**Pxt – Chorion peroxidase in Drosophila melanogaster**

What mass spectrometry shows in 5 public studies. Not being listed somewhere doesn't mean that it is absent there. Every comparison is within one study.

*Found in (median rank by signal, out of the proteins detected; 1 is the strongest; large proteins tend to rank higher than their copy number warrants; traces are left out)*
* preblastoderm embryo extract | rank 250 of 2500 (1 study)
* whole body | rank 540 of 3100 (1 study)
* embryo | rank 500 of 1600 (1 study)

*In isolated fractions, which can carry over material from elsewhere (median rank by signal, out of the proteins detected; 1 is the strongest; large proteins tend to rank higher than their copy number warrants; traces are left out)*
* Kc167 cells, nucleus | rank 530 of 3600 (1 study)

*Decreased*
* adult female Drosophila melanogaster at day 4 | Lsp2 RNAi vs lacZ RNAi control | 1.5× (n=6)